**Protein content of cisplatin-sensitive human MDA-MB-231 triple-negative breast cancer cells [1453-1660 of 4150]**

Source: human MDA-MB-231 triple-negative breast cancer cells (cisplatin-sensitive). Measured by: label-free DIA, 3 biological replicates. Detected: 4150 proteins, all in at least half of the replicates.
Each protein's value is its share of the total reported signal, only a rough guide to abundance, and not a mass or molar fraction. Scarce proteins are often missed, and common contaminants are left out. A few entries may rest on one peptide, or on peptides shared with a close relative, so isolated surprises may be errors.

MYDGF (Myeloid-derived growth factor): 83 ppm; SNX5 (Sorting nexin-5): 83 ppm; SSU72 (RNA polymerase II subunit A C-terminal domain phosphatase SSU72): 83 ppm; PGGT1B (Geranylgeranyl transferase type-1 subunit beta): 83 ppm; SLC6A11 (Sodium- and chloride-dependent GABA transporter 3): 83 ppm; PCBP3 (Poly(rC)-binding protein 3): 83 ppm; KLC1 (Kinesin light chain 1): 82 ppm; PRKAR2A (cAMP-dependent protein kinase type II-alpha regulatory subunit): 82 ppm; SLC6A6 (Sodium- and chloride-dependent taurine transporter): 82 ppm; PUM3 (Pumilio homolog 3): 82 ppm; RAB1B (Ras-related protein Rab-1B): 82 ppm; BIN1 (Myc box-dependent-interacting protein 1): 82 ppm; SKIC8 (Superkiller complex protein 8): 82 ppm; MSH2 (DNA mismatch repair protein Msh2): 82 ppm; ALCAM (CD166 antigen): 82 ppm; SMARCA4 (SWI/SNF-related matrix-associated actin-dependent regulator of chromatin subfamily A member 4): 82 ppm; NUP43 (Nucleoporin Nup43): 82 ppm; ARHGDIB (Rho GDP-dissociation inhibitor 2): 81 ppm; SFXN1 (Sideroflexin-1): 81 ppm; SMARCC2 (SWI/SNF complex subunit SMARCC2): 81 ppm; EIF2B4 (Translation initiation factor eIF2B subunit delta): 81 ppm; HMBS (Porphobilinogen deaminase): 81 ppm; EXOSC8 (Exosome complex component RRP43): 81 ppm.
AP3S1 (AP-3 complex subunit sigma-1): 81 ppm; GALNT2 (Polypeptide N-acetylgalactosaminyltransferase 2): 81 ppm; ADD1 (Alpha-adducin): 81 ppm; QARS1 (Glutamine--tRNA ligase): 81 ppm; RPS6KA3 (Ribosomal protein S6 kinase alpha-3): 81 ppm; UBA6 (Ubiquitin-like modifier-activating enzyme 6): 81 ppm; EMD (Emerin): 81 ppm; GNPDA1 (Glucosamine-6-phosphate deaminase 1): 80 ppm; MYLK3/MYLK4/MYLK2 (Myosin light chain kinase 3): 80 ppm; C11orf68 (UPF0696 protein C11orf68): 80 ppm; ITPA (Inosine triphosphate pyrophosphatase): 80 ppm; TMED5 (Transmembrane emp24 domain-containing protein 5): 80 ppm; NDUFB10 (NADH dehydrogenase [ubiquinone] 1 beta subcomplex subunit 10): 80 ppm; DDX47 (Probable ATP-dependent RNA helicase DDX47): 80 ppm; CSTF2 (Cleavage stimulation factor subunit 2): 80 ppm; YKT6 (Synaptobrevin homolog YKT6): 80 ppm; AP3B1 (AP-3 complex subunit beta-1): 80 ppm; CADM4 (Cell adhesion molecule 4): 80 ppm; UBE2Q1 (Ubiquitin-conjugating enzyme E2 Q1): 80 ppm; TBCB (Tubulin-folding cofactor B): 79 ppm; SNW1 (SNW domain-containing protein 1): 79 ppm; BYSL (Bystin): 79 ppm; RBM25 (RNA-binding protein 25): 79 ppm.
NDUFA3 (NADH dehydrogenase [ubiquinone] 1 alpha subcomplex subunit 3): 79 ppm; NDUFB8 (NADH dehydrogenase [ubiquinone] 1 beta subcomplex subunit 8, mitochondrial): 79 ppm; IPO11 (Importin-11): 79 ppm; CRKL (Crk-like protein): 79 ppm; ATP6AP2 (Renin receptor): 79 ppm; TOP2B (DNA topoisomerase 2-beta): 79 ppm; SRSF9 (Serine/arginine-rich splicing factor 9): 79 ppm; RNPS1 (RNA-binding protein with serine-rich domain 1): 79 ppm; AP1S1 (AP-1 complex subunit sigma-1A): 79 ppm; POLD1 (DNA polymerase delta catalytic subunit): 79 ppm; DCTN4 (Dynactin subunit 4): 79 ppm; CLTCL1 (Clathrin heavy chain 2): 79 ppm; HSPA4L (Heat shock 70 kDa protein 4L): 78 ppm; TMCO1 (Calcium load-activated calcium channel): 78 ppm; PCYT1A (Choline-phosphate cytidylyltransferase A): 78 ppm; GLTP (Glycolipid transfer protein): 78 ppm; IK (Protein Red): 78 ppm; PGM1 (Phosphoglucomutase-1): 78 ppm; HEATR1 (HEAT repeat-containing protein 1): 78 ppm; POLR2B (DNA-directed RNA polymerase II subunit RPB2): 78 ppm; RBM28 (RNA-binding protein 28): 78 ppm; DNAJC10 (DnaJ homolog subfamily C member 10): 78 ppm; GNAO1 (Guanine nucleotide-binding protein G(o) subunit alpha): 78 ppm.
ECHS1 (Enoyl-CoA hydratase, mitochondrial): 78 ppm; ZNF326 (DBIRD complex subunit ZNF326): 78 ppm; DDX56 (Probable ATP-dependent RNA helicase DDX56): 78 ppm; EPHA2 (Ephrin type-A receptor 2): 78 ppm; ABRACL (Costars family protein ABRACL): 78 ppm; PCMT1 (Protein-L-isoaspartate(D-aspartate) O-methyltransferase): 78 ppm; VMA21 (Vacuolar ATPase assembly integral membrane protein VMA21): 78 ppm; MEMO1 (Protein MEMO1): 78 ppm; PSME3 (Proteasome activator complex subunit 3): 78 ppm; NUP88 (Nuclear pore complex protein Nup88): 78 ppm; UBR4 (E3 ubiquitin-protein ligase UBR4): 78 ppm; OCIAD1 (OCIA domain-containing protein 1): 78 ppm; OSBP (Oxysterol-binding protein 1): 78 ppm; COL4A1 (Collagen alpha-1(IV) chain): 77 ppm; EIF2B3 (Translation initiation factor eIF2B subunit gamma): 77 ppm; MAP2K4 (Dual specificity mitogen-activated protein kinase kinase 4): 77 ppm; ILKAP (Integrin-linked kinase-associated serine/threonine phosphatase 2C): 77 ppm; CAPN1 (Calpain-1 catalytic subunit): 77 ppm; MYL1 (Myosin light chain 1/3, skeletal muscle isoform): 77 ppm; FOXK1 (Forkhead box protein K1): 77 ppm; EDC4 (Enhancer of mRNA-decapping protein 4): 77 ppm; MSH6 (DNA mismatch repair protein Msh6): 77 ppm; ILK (Scaffold protein ILK): 77 ppm.
ZFR (Zinc finger RNA-binding protein): 77 ppm; UNC119 (Protein unc-119 homolog A): 77 ppm; NHERF1 (Na(+)/H(+) exchange regulatory cofactor NHE-RF1): 76 ppm; PRPF31 (U4/U6 small nuclear ribonucleoprotein Prp31): 76 ppm; ACYP1 (Acylphosphatase-1): 76 ppm; OGDHL (2-oxoglutarate dehydrogenase-like, mitochondrial): 76 ppm; COA3 (Cytochrome c oxidase assembly factor 3 homolog, mitochondrial): 76 ppm; SUMO1 (Small ubiquitin-related modifier 1): 76 ppm; SETD2 (Histone-lysine N-methyltransferase SETD2): 76 ppm; AKR1A1 (Aldo-keto reductase family 1 member A1): 76 ppm; GNAS (Guanine nucleotide-binding protein G(s) subunit alpha isoforms short): 76 ppm; SCRN1 (Secernin-1): 76 ppm; HEXA (Beta-hexosaminidase subunit alpha): 76 ppm; ATP6V1D (V-type proton ATPase subunit D): 76 ppm; PCOLCE (Procollagen C-endopeptidase enhancer 1): 76 ppm; PQBP1 (Polyglutamine-binding protein 1): 76 ppm; NCK1 (SH2/SH3 adapter protein NCK1): 75 ppm; ACAD8 (Isobutyryl-CoA dehydrogenase, mitochondrial): 75 ppm; ATP6V1H (V-type proton ATPase subunit H): 75 ppm; TMED2 (Transmembrane emp24 domain-containing protein 2): 75 ppm; COPS3 (COP9 signalosome complex subunit 3): 75 ppm; TMED7 (Transmembrane emp24 domain-containing protein 7): 75 ppm; FDPS (Farnesyl pyrophosphate synthase): 75 ppm.
PTGR3 (Prostaglandin reductase 3): 75 ppm; SMARCB1 (SWI/SNF-related matrix-associated actin-dependent regulator of chromatin subfamily B member 1): 74 ppm; PRPS2 (Ribose-phosphate pyrophosphokinase 2): 74 ppm; ARIH1 (E3 ubiquitin-protein ligase ARIH1): 74 ppm; WDR12 (Ribosome biogenesis protein WDR12): 74 ppm; ANKRD30B (Ankyrin repeat domain-containing protein 30B): 74 ppm; CXXC1 (CXXC-type zinc finger protein 1): 74 ppm; RUFY1 (RUN and FYVE domain-containing protein 1): 74 ppm; PUM1 (Pumilio homolog 1): 74 ppm; STX7 (Syntaxin-7): 74 ppm; MCMBP (Mini-chromosome maintenance complex-binding protein): 74 ppm; PSMG3 (Proteasome assembly chaperone 3): 74 ppm; UAP1 (UDP-N-acetylhexosamine pyrophosphorylase): 74 ppm; COQ9 (Ubiquinone biosynthesis protein COQ9, mitochondrial): 74 ppm; USP47 (Ubiquitin carboxyl-terminal hydrolase 47): 74 ppm; ATP2B1 (Plasma membrane calcium-transporting ATPase 1): 74 ppm; ACIN1 (Apoptotic chromatin condensation inducer in the nucleus): 74 ppm; AK1 (Adenylate kinase isoenzyme 1): 73 ppm; ATP13A1 (Endoplasmic reticulum transmembrane helix translocase): 73 ppm; SEC23B (Protein transport protein Sec23B): 73 ppm; PFDN5 (Prefoldin subunit 5): 73 ppm; AIF1L (Allograft inflammatory factor 1-like): 73 ppm; ANXA11 (Annexin A11): 73 ppm.
KIF7 (Kinesin-like protein KIF7): 73 ppm; TUBG1/TUBG2 (Tubulin gamma-1 chain): 73 ppm; QDPR (Dihydropteridine reductase): 73 ppm; CAB39 (Calcium-binding protein 39): 73 ppm; EOGT (EGF domain-specific O-linked N-acetylglucosamine transferase): 73 ppm; RHOT1 (Mitochondrial Rho GTPase 1): 73 ppm; CPSF3 (Cleavage and polyadenylation specificity factor subunit 3): 73 ppm; CBFB (Core-binding factor subunit beta): 73 ppm; USP39 (Ubiquitin carboxyl-terminal hydrolase 39): 73 ppm; FMNL3 (Formin-like protein 3): 73 ppm; DDX25 (ATP-dependent RNA helicase DDX25): 73 ppm; FTH1 (Ferritin heavy chain): 73 ppm; TMEM106B (Transmembrane protein 106B): 72 ppm; RANBP2 (E3 SUMO-protein ligase RanBP2): 72 ppm; RAB9A (Ras-related protein Rab-9A): 72 ppm; SRC (Proto-oncogene tyrosine-protein kinase Src): 72 ppm; SEC24A (Protein transport protein Sec24A): 72 ppm; HEATR3 (HEAT repeat-containing protein 3): 72 ppm; AKR1B10 (Aldo-keto reductase family 1 member B10): 72 ppm; DOCK7 (Dedicator of cytokinesis protein 7): 72 ppm; THOP1 (Thimet oligopeptidase): 72 ppm; SNX18 (Sorting nexin-18): 72 ppm; CIAO1 (Probable cytosolic iron-sulfur protein assembly protein CIAO1): 72 ppm.
IGF2BP1 (Insulin-like growth factor 2 mRNA-binding protein 1): 72 ppm; NDUFAB1 (Acyl carrier protein, mitochondrial): 72 ppm; GSTO1 (Glutathione S-transferase omega-1): 72 ppm; ETFDH (Electron transfer flavoprotein-ubiquinone oxidoreductase, mitochondrial): 72 ppm; CYRIB (CYFIP-related Rac1 interactor B): 72 ppm; CGGBP1 (CGG triplet repeat-binding protein 1): 72 ppm; TNS1 (Tensin-1): 72 ppm; SNTB2 (Beta-2-syntrophin): 72 ppm; LRRFIP2 (Leucine-rich repeat flightless-interacting protein 2): 71 ppm; STT3B (Dolichyl-diphosphooligosaccharide--protein glycosyltransferase subunit STT3B): 71 ppm; UCK2 (Uridine-cytidine kinase 2): 71 ppm; PDHX (Pyruvate dehydrogenase protein X component, mitochondrial): 71 ppm; NUP58 (Nucleoporin p58/p45): 71 ppm; POLR2C (DNA-directed RNA polymerase II subunit RPB3): 71 ppm; PPM1A (Protein phosphatase 1A): 71 ppm; SEC63 (Translocation protein SEC63 homolog): 71 ppm; LARP7 (La-related protein 7): 71 ppm; ELP3 (Elongator complex protein 3): 71 ppm; TNKS1BP1 (182 kDa tankyrase-1-binding protein): 71 ppm; HGS (Hepatocyte growth factor-regulated tyrosine kinase substrate): 71 ppm; SMNDC1 (Survival of motor neuron-related-splicing factor 30): 71 ppm; TBL3 (Transducin beta-like protein 3): 71 ppm; EIF2B5 (Translation initiation factor eIF2B subunit epsilon): 70 ppm.
EIF2B1 (Translation initiation factor eIF2B subunit alpha): 70 ppm; TLN2 (Talin-2): 70 ppm; PALS2 (Protein PALS2): 70 ppm; ABI1 (Abl interactor 1): 70 ppm; NCKAP1 (Nck-associated protein 1): 70 ppm; SEC24D (Protein transport protein Sec24D): 70 ppm; HPCAL1 (Hippocalcin-like protein 1): 70 ppm; TWF1 (Twinfilin-1): 70 ppm; PTBP2 (Polypyrimidine tract-binding protein 2): 70 ppm; CDK16/CDK17/CDK18 (Cyclin-dependent kinase 16): 70 ppm; WIPI2 (WD repeat domain phosphoinositide-interacting protein 2): 70 ppm; DIS3 (Exosome complex exonuclease RRP44): 70 ppm; CRK (Adapter molecule crk): 70 ppm; RHEB (GTP-binding protein Rheb): 70 ppm; RPA2 (Replication protein A 32 kDa subunit): 70 ppm; NUP153 (Nuclear pore complex protein Nup153): 70 ppm; ELP1 (Elongator complex protein 1): 69 ppm; FAM98B (Protein FAM98B): 69 ppm; NUP35 (Nucleoporin NUP35): 69 ppm; SCPEP1 (Retinoid-inducible serine carboxypeptidase): 69 ppm; LIMA1 (LIM domain and actin-binding protein 1): 69 ppm; ERC1 (ELKS/Rab6-interacting/CAST family member 1): 69 ppm; NIP7 (60S ribosome subunit biogenesis protein NIP7 homolog): 69 ppm.
TMX3 (Protein disulfide-isomerase TMX3): 69 ppm.